## CHLRE_18g749497v5 (phosphoribosylamine--glycine ligase), Chlamydomonas reinhardtii

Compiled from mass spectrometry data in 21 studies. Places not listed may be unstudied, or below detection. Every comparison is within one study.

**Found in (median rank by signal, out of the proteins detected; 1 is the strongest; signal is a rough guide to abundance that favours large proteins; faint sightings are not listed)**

• cultured cells: #720 of 2600 (19 studies, middle half 590 to 880)

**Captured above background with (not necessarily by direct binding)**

• HA-tagged uL5 pull-down (chloramphenicol) vs untagged control pull-down [anti-HA pull-downs from Chlamydomonas reinhardtii cells]: 7.6-fold (n=3)
• HA-tagged uS3 pull-down (chloramphenicol) vs wild-type untagged control pull-down [anti-HA pull-downs from Chlamydomonas reinhardtii cells]: 9-fold (n=3)
• uL5c-HA pull-down vs untagged control, both at 25 °C [anti-HA pull-downs of plastid ribosomes (uL5c-HA) from Chlamydomonas reinhardtii CC-1690 cells vs anti-HA pull-downs from Chlamydomonas reinhardtii CC-1690 cells without HA-tagged protein]: quantified only in L5-HA 25C (n=3)
• uL5c-HA pull-down vs untagged control, both after 15 min at 40 °C [anti-HA pull-downs of plastid ribosomes (uL5c-HA) from Chlamydomonas reinhardtii CC-1690 cells vs anti-HA pull-downs from Chlamydomonas reinhardtii CC-1690 cells without HA-tagged protein]: 6.7-fold (n=3)